# Bos taurus PDCD10 – Programmed cell death protein 10

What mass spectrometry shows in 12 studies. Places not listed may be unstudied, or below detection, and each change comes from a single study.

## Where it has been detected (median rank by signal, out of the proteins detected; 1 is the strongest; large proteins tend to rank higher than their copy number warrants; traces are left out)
endometrial epithelial cells	rank 200 of 1700 (1 study)
granulosa cells	rank 1100 of 4100 (1 study)
MDBK cells	rank 970 of 3100 (1 study)
MDBK cells (Bos taurus with Caprine alphaherpesvirus 1)	rank 1000 of 3100 (1 study)
kidney	rank 1700 of 5200 (1 study)
rumen epithelium	rank 1300 of 3000 (1 study)
blastocyst	rank 1200 of 2300 (1 study)
submandibular gland	rank 1700 of 3100 (1 study)
anterior pituitary	rank 2000 of 3800 (1 study)
testis	rank 2600 of 4400 (1 study)
arcuate nucleus	rank 2900 of 4300 (1 study)

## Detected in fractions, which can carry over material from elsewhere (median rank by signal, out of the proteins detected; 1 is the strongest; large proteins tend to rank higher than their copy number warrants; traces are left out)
uterine fluid, extracellular vesicles	rank 340 of 2100 (1 study)
seminal plasma, extracellular vesicles	rank 520 of 1800 (1 study)